== Dimethyl fumarate versus vehicle in plasma of high-fiber-fed female mice with experimental autoimmune encephalomyelitis ==

Female mice were fed a high-fiber diet, then immunized with MOG35-55 to induce experimental autoimmune encephalomyelitis. They were gavaged twice daily with dimethyl fumarate (DMF, 50 mg/kg) or vehicle until day 28. DMF is the prodrug of monomethyl fumarate, an agonist of the neutrophil receptor HCA2, and is used to treat multiple sclerosis. Plasma was collected 20 minutes after the last dose.

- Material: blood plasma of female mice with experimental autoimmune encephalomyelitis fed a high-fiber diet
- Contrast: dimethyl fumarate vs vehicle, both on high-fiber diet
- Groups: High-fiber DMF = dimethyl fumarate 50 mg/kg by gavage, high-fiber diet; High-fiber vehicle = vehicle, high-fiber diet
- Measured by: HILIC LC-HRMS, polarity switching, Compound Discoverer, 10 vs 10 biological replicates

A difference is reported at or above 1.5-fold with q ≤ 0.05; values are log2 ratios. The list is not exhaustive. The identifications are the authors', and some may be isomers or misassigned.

Of 88 compounds compared, 2 were higher and none lower in “High-fiber DMF” than in “High-fiber vehicle”.

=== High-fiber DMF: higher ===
- Maleamic acid: +5.1, 10/10 agree, q=2e-11
- Glutamyl-glutamine: +0.9, 10/10 agree, q=6e-06

The largest rise is in maleamic acid, which shares fumarate's four-carbon unsaturated backbone and probably derives from the drug. The dipeptide glutamyl-glutamine rises modestly.